Sus scrofa FARP1 – FERM, ARH/RhoGEF and pleckstrin domain protein 1

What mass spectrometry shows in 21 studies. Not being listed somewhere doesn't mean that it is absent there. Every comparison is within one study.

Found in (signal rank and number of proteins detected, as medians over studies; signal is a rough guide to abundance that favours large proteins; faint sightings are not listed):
• pituitary gland	no. 480 of 6400 (1 study)
• anterior pituitary cells	no. 560 of 6400 (1 study)
• glomerulus	no. 420 of 1400 (1 study)
• endometrium	no. 980 of 5100 (1 study)
• kidney	no. 840 of 3300 (1 study)
• stomach fundus	no. 800 of 2400 (1 study)
• caudate nucleus	no. 1200 of 5100 (1 study)
• ileum	no. 1100 of 3300 (1 study)
• pancreatic ductal organoids	no. 1800 of 8300 (1 study)
• proximal colon	no. 1300 of 3500 (1 study)
• cerebral cortex	no. 1500 of 4600 (1 study)
• lung	no. 1600 of 4200 (2 studies)
• pancreas	no. 2000 of 6500 (2 studies, 1800 to 2200)
• lung	no. 1800 of 4600 (1 study)
• distal colon	no. 1600 of 3200 (1 study)
• lung upper lobe	no. 1500 of 2900 (1 study)
• lung lower lobe	no. 1600 of 3200 (1 study)
• breast	no. 1400 of 2200 (1 study)
• cecum	no. 2000 of 3500 (1 study)
• stomach pylorus	no. 1800 of 3000 (1 study)
• left atrium	no. 2500 of 5200 (1 study)
• granulosa cells	no. 2000 of 3100 (1 study)
• liver	no. 2700 of 5600 (1 study)
• right atrium	no. 2700 of 5200 (1 study)
• right ventricle	no. 3300 of 5000 (1 study)
• left ventricle	no. 3300 of 5000 (1 study)
• longissimus dorsi muscle	no. 3500 of 5100 (1 study)

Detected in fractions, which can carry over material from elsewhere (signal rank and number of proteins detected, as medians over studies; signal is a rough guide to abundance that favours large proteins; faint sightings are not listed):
• gastric parietal cells, tubulovesicles	no. 380 of 2400 (1 study)
• gastric parietal cells, stimulation-associated vesicles	no. 380 of 2400 (1 study)
• liver, microsomes	no. 430 of 1800 (1 study)

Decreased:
• 6 months vs 0 months old, large-body Lijiang pigs [longissimus dorsi muscle of large-body Lijiang pigs]: 1.8-fold (n=3)
• 6 months vs 0 months old, small-body Lijiang pigs [longissimus dorsi muscle of small-body Lijiang pigs]: 2.1-fold (n=3)